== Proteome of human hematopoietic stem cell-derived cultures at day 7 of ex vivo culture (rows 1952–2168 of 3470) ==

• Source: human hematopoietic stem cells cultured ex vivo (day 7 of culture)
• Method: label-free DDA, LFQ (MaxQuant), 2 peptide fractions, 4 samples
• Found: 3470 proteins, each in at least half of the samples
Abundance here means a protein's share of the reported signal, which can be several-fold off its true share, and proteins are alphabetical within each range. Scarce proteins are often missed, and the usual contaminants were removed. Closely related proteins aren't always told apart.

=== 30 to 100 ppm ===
• ABI1 Abl interactor 1 [Q8IZP0]
• ACADSB Short/branched chain specific acyl-CoA dehydrogenase, mitochondrial [P45954]
• ACBD3 Golgi resident protein GCP60 [Q9H3P7]
• ACSL4 Long-chain-fatty-acid--CoA ligase 4 [O60488]
• AIP AH receptor-interacting protein [O00170]
• ANP32E Acidic leucine-rich nuclear phosphoprotein 32 family member E [Q9BTT0]
• ANXA5 Annexin A5 [P08758]
• AP3M1 AP-3 complex subunit mu-1 [Q9Y2T2]
• APIP Methylthioribulose-1-phosphate dehydratase [Q96GX9]
• ARFGAP1 ADP-ribosylation factor GTPase-activating protein 1 [Q8N6T3]
• ARID2 AT-rich interactive domain-containing protein 2 [Q68CP9]
• ARL2 ADP-ribosylation factor-like protein 2 [P36404]
• ARMC1 Armadillo repeat-containing protein 1 [Q9NVT9]
• ARMC8 Armadillo repeat-containing protein 8 [Q8IUR7]
• ASH2L Set1/Ash2 histone methyltransferase complex subunit ASH2 [Q9UBL3]
• ATP1B3 Sodium/potassium-transporting ATPase subunit beta-3 [P54709]
• ATP2B4 Plasma membrane calcium-transporting ATPase 4 [P23634]
• BAG1 BAG family molecular chaperone regulator 1 [Q99933]
• BDH1 D-beta-hydroxybutyrate dehydrogenase, mitochondrial [Q02338]
• BLOC1S6 Biogenesis of lysosome-related organelles complex 1 subunit 6 [Q9UL45]
• BMP2K BMP-2-inducible protein kinase [Q9NSY1]
• BMS1 Ribosome biogenesis protein BMS1 homolog [Q14692]
• BRCC3 Lys-63-specific deubiquitinase BRCC36 [P46736]
• BUB1B Mitotic checkpoint serine/threonine-protein kinase BUB1 beta [O60566]
• C8orf33 UPF0488 protein C8orf33 [Q9H7E9]
• CA8 Carbonic anhydrase-related protein [P35219]
• CALCOCO2 Calcium-binding and coiled-coil domain-containing protein 2 [Q13137]
• CARM1 Histone-arginine methyltransferase CARM1 [Q86X55]
• CBFB Core-binding factor subunit beta [Q13951]
• CCDC71L Coiled-coil domain-containing protein 71L [Q8N9Z2]
• CDC42EP4 Cdc42 effector protein 4 [Q9H3Q1]
• CDC73 Parafibromin [Q6P1J9]
• CDK4 Cyclin-dependent kinase 4 [P11802]
• CHAF1B Chromatin assembly factor 1 subunit B [Q13112]
• CHLSN Protein cholesin [Q9BRJ6]
• CISD1 CDGSH iron-sulfur domain-containing protein 1 [Q9NZ45]
• CMAS N-acylneuraminate cytidylyltransferase [Q8NFW8]
• CNOT3 CCR4-NOT transcription complex subunit 3 [O75175]
• CNPY3 Protein canopy homolog 3 [Q9BT09]
• CST3 Cystatin-C [P01034]
• CWC27 Spliceosome-associated protein CWC27 homolog [Q6UX04]
• CWF19L1 CWF19-like protein 1 [Q69YN2]
• DCTN5 Dynactin subunit 5 [Q9BTE1]
• DDX47 Probable ATP-dependent RNA helicase DDX47 [Q9H0S4]
• DDX51 ATP-dependent RNA helicase DDX51 [Q8N8A6]
• DHODH Dihydroorotate dehydrogenase (quinone), mitochondrial [Q02127]
• DIP2B Disco-interacting protein 2 homolog B [Q9P265]
• DLG1 Disks large homolog 1 [Q12959]
• DNAJA3 DnaJ homolog subfamily A member 3, mitochondrial [Q96EY1]
• DNAJC3 DnaJ homolog subfamily C member 3 [Q13217]
• DTD1 D-aminoacyl-tRNA deacylase 1 [Q8TEA8]
• DUS3L tRNA-dihydrouridine(47) synthase [NAD(P)(+)]-like [Q96G46]
• EEF2K Eukaryotic elongation factor 2 kinase [O00418]
• EEFSEC Selenocysteine-specific elongation factor [P57772]
• EIF2B3 Translation initiation factor eIF2B subunit gamma [Q9NR50]
• EMC2 ER membrane protein complex subunit 2 [Q15006]
• ENO2 Gamma-enolase [P09104]
• FAHD2A Oxaloacetate tautomerase FAHD2A, mitochondrial [Q96GK7]
• FKBP8 Peptidyl-prolyl cis-trans isomerase FKBP8 [Q14318]
• GALNT4 Polypeptide N-acetylgalactosaminyltransferase 4 [Q8N4A0]
• GEMIN4 Gem-associated protein 4 [P57678]
• GOLGA2 Golgin subfamily A member 2 [Q08379]
• GOLGA3 Golgin subfamily A member 3 [Q08378]
• GPALPP1 GPALPP motifs-containing protein 1 [Q8IXQ4]
• GRK2 Beta-adrenergic receptor kinase 1 [P25098]
• GRPEL1 GrpE protein homolog 1, mitochondrial [Q9HAV7]
• GSE1 Genetic suppressor element 1 [Q14687]
• GSK3A Glycogen synthase kinase-3 alpha [P49840]
• HCCS Holocytochrome c-type synthase [P53701]
• HDDC2 5'-deoxynucleotidase HDDC2 [Q7Z4H3]
• HK1 Hexokinase-1 [P19367]
• HM13 Signal peptide peptidase [Q8TCT9]
• HPF1 Histone PARylation factor 1 [Q9NWY4]
• IAH1 Isoamyl acetate-hydrolyzing esterase 1 homolog [Q2TAA2]
• INTS7 Integrator complex subunit 7 [Q9NVH2]
• KIF2A Kinesin-like protein KIF2A [O00139]
• KLHDC4 Kelch domain-containing protein 4 [Q8TBB5]
• KNOP1 Lysine-rich nucleolar protein 1 [Q1ED39]
• KNSTRN Small kinetochore-associated protein [Q9Y448]
• KTN1 Kinectin [Q86UP2]
• LIMA1 LIM domain and actin-binding protein 1 [Q9UHB6]
• LIMD2 LIM domain-containing protein 2 [Q9BT23]
• LMAN1 Protein ERGIC-53 [P49257]
• LSS Lanosterol synthase [P48449]
• MAPKAPK3/MAPKAPK2 MAP kinase-activated protein kinase 3 [Q16644]
• MCAT Malonyl-CoA-acyl carrier protein transacylase, mitochondrial [Q8IVS2]
• MED20 Mediator of RNA polymerase II transcription subunit 20 [Q9H944]
• METTL13 eEF1A lysine and N-terminal methyltransferase [Q8N6R0]
• METTL16 RNA N(6)-adenosine-methyltransferase METTL16 [Q86W50]
• MGMT Methylated-DNA--protein-cysteine methyltransferase [P16455]
• MLF2 Myeloid leukemia factor 2 [Q15773]
• MMS19 MMS19 nucleotide excision repair protein homolog [Q96T76]
• MMTAG2 Multiple myeloma tumor-associated protein 2 [Q9BU76]
• MRI1 Methylthioribose-1-phosphate isomerase [Q9BV20]
• MRPL15 Large ribosomal subunit protein uL15m [Q9P015]
• MRPL42 Large ribosomal subunit protein mL42 [Q9Y6G3]
• MRPL45 Large ribosomal subunit protein mL45 [Q9BRJ2]
• MRPL53 Large ribosomal subunit protein mL53 [Q96EL3]
• MRPS14 Small ribosomal subunit protein uS14m [O60783]
• MRPS15 Small ribosomal subunit protein uS15m [P82914]
• MRPS25 Small ribosomal subunit protein mS25 [P82663]
• MRPS34 Small ribosomal subunit protein mS34 [P82930]
• MRPS6 Small ribosomal subunit protein bS6m [P82932]
• MRPS7 Small ribosomal subunit protein uS7m [Q9Y2R9]
• MRPS9 Small ribosomal subunit protein uS9m [P82933]
• MTCH2 Mitochondrial carrier homolog 2 [Q9Y6C9]
• MYO1G Unconventional myosin-Ig [B0I1T2]
• NCSTN Nicastrin [Q92542]
• NDUFA13 NADH dehydrogenase [ubiquinone] 1 alpha subcomplex subunit 13 [Q9P0J0]
• NDUFA4 Cytochrome c oxidase subunit NDUFA4 [O00483]
• NDUFA9 NADH dehydrogenase [ubiquinone] 1 alpha subcomplex subunit 9, mitochondrial [Q16795]
• NDUFB11 NADH dehydrogenase [ubiquinone] 1 beta subcomplex subunit 11, mitochondrial [Q9NX14]
• NDUFB4 NADH dehydrogenase [ubiquinone] 1 beta subcomplex subunit 4 [O95168]
• NECTIN1 Nectin-1 [Q15223]
• NEDD8 Ubiquitin-like protein NEDD8 [Q15843]
• NELFB Negative elongation factor B [Q8WX92]
• NELFE Negative elongation factor E [P18615]
• NIBAN1 Protein Niban 1 [Q9BZQ8]
• NIF3L1 NIF3-like protein 1 [Q9GZT8]
• NLN Neurolysin, mitochondrial [Q9BYT8]
• P4HA1 Prolyl 4-hydroxylase subunit alpha-1 [P13674]
• PARVB Beta-parvin [Q9HBI1]
• PAXX Protein PAXX [Q9BUH6]
• PDS5A Sister chromatid cohesion protein PDS5 homolog A [Q29RF7]
• PDXDC1 Pyridoxal-dependent decarboxylase domain-containing protein 1 [Q6P996]
• PELO Protein pelota homolog [Q9BRX2]
• PITPNA Phosphatidylinositol transfer protein alpha isoform [Q00169]
• PLD3 5'-3' exonuclease PLD3 [Q8IV08]
• PLEK2 Pleckstrin-2 [Q9NYT0]
• PLK1 Serine/threonine-protein kinase PLK1 [P53350]
• POLD2 DNA polymerase delta subunit 2 [P49005]
• POLR2G DNA-directed RNA polymerase II subunit RPB7 [P62487]
• PPAN Suppressor of SWI4 1 homolog [Q9NQ55]
• PPIG Peptidyl-prolyl cis-trans isomerase G [Q13427]
• PPIL4 Peptidyl-prolyl cis-trans isomerase-like 4 [Q8WUA2]
• PPP4R2 Serine/threonine-protein phosphatase 4 regulatory subunit 2 [Q9NY27]
• PRIM1 DNA primase small subunit [P49642]
• PRIM2 DNA primase large subunit [P49643]
• PRRC2A Protein PRRC2A [P48634]
• PSMB8 Proteasome subunit beta type-8 [P28062]
• PTGES2 Prostaglandin E synthase 2 [Q9H7Z7]
• PURB Transcriptional regulator protein Pur-beta [Q96QR8]
• PUS7 Pseudouridylate synthase 7 homolog [Q96PZ0]
• RAB2A Ras-related protein Rab-2A [P61019]
• RAB35 Ras-related protein Rab-35 [Q15286]
• RANBP10 Ran-binding protein 10 [Q6VN20]
• RAP1A Ras-related protein Rap-1A [P62834]
• RBM15 RNA-binding protein 15 [Q96T37]
• RBM26 RNA-binding protein 26 [Q5T8P6]
• RBM42 RNA-binding protein 42 [Q9BTD8]
• RILP Rab-interacting lysosomal protein [Q96NA2]
• RIMOC1 RAB7A-interacting MON1-CCZ1 complex subunit 1 [A6NDU8]
• RIOK1 Serine/threonine-protein kinase RIO1 [Q9BRS2]
• RIOK3 Serine/threonine-protein kinase RIO3 [O14730]
• RNPEP Aminopeptidase B [Q9H4A4]
• RPF2 Ribosome production factor 2 homolog [Q9H7B2]
• RPL7L1 Ribosomal protein uL30-like [Q6DKI1]
• RRP36 Ribosomal RNA processing protein 36 homolog [Q96EU6]
• RTN1 Reticulon-1 [Q16799]
• SAR1B Small COPII coat GTPase SAR1B [Q9Y6B6]
• SCAMP3 Secretory carrier-associated membrane protein 3 [O14828]
• SEC24A Protein transport protein Sec24A [O95486]
• SEPTIN9 Septin-9 [Q9UHD8]
• SKIC8 Superkiller complex protein 8 [Q9GZS3]
• SLAIN2 SLAIN motif-containing protein 2 [Q9P270]
• SLC25A11 Mitochondrial 2-oxoglutarate/malate carrier protein [Q02978]
• SLC7A1 High affinity cationic amino acid transporter 1 [P30825]
• SMARCB1 SWI/SNF-related matrix-associated actin-dependent regulator of chromatin subfamily B member 1 [Q12824]
• SMARCD2 SWI/SNF-related matrix-associated actin-dependent regulator of chromatin subfamily D member 2 [Q92925]
• SP1 Transcription factor Sp1 [P08047]
• SPAG9 C-Jun-amino-terminal kinase-interacting protein 4 [O60271]
• SRI Sorcin [P30626]
• STEAP3 Metalloreductase STEAP3 [Q658P3]
• STRN Striatin [O43815]
• STX7 Syntaxin-7 [O15400]
• SUMF2 Inactive C-alpha-formylglycine-generating enzyme 2 [Q8NBJ7]
• SUMO1 Small ubiquitin-related modifier 1 [P63165]
• TAF10 Transcription initiation factor TFIID subunit 10 [Q12962]
• TAL1 T-cell acute lymphocytic leukemia protein 1 [P17542]
• TBC1D23 TBC1 domain family member 23 [Q9NUY8]
• TCF3 Transcription factor E2-alpha [P15923]
• THBS1 Thrombospondin-1 [P07996]
• THOC1 THO complex subunit 1 [Q96FV9]
• THOC2 THO complex subunit 2 [Q8NI27]
• THOC7 THO complex subunit 7 [Q6I9Y2]
• TJP2 Tight junction protein 2 [Q9UDY2]
• TK1 Thymidine kinase, cytosolic [P04183]
• TM9SF3 Transmembrane 9 superfamily member 3 [Q9HD45]
• TMED7 Transmembrane emp24 domain-containing protein 7 [Q9Y3B3]
• TMEM63B Mechanosensitive cation channel TMEM63B [Q5T3F8]
• TMEM70 Transmembrane protein 70, mitochondrial [Q9BUB7]
• TOLLIP Toll-interacting protein [Q9H0E2]
• TOR1AIP1 Torsin-1A-interacting protein 1 [Q5JTV8]
• TP53RK EKC/KEOPS complex subunit TP53RK [Q96S44]
• TPMT Thiopurine S-methyltransferase [P51580]
• TPT1 Translationally-controlled tumor protein [P13693]
• TRIM21 E3 ubiquitin-protein ligase TRIM21 [P19474]
• TRMT1 tRNA (guanine(26)-N(2))-dimethyltransferase [Q9NXH9]
• TRNT1 CCA tRNA nucleotidyltransferase 1, mitochondrial [Q96Q11]
• TTC27 Tetratricopeptide repeat protein 27 [Q6P3X3]
• TWF1 Twinfilin-1 [Q12792]
• UBA3 NEDD8-activating enzyme E1 catalytic subunit [Q8TBC4]
• UFD1 Ubiquitin recognition factor in ER-associated degradation protein 1 [Q92890]
• UFM1 Ubiquitin-fold modifier 1 [P61960]
• UHRF1 E3 ubiquitin-protein ligase UHRF1 [Q96T88]
• UNC13D Protein unc-13 homolog D [Q70J99]
• UQCC2 Ubiquinol-cytochrome c reductase complex assembly factor 2 [Q9BRT2]
• USP47 Ubiquitin carboxyl-terminal hydrolase 47 [Q96K76]
• UTP15 U3 small nucleolar RNA-associated protein 15 homolog [Q8TED0]
• VPS26B Vacuolar protein sorting-associated protein 26B [Q4G0F5]
• VWA5A von Willebrand factor A domain-containing protein 5A [O00534]
• WASHC2A WASH complex subunit 2A [Q641Q2]
• WDR55 WD repeat-containing protein 55 [Q9H6Y2]
• XPO4 Exportin-4 [Q9C0E2]
• ZMAT2 Zinc finger matrin-type protein 2 [Q96NC0]
• ZNF143/ZNF76 Zinc finger protein 143 [P52747]
• ZW10 Centromere/kinetochore protein zw10 homolog [O43264]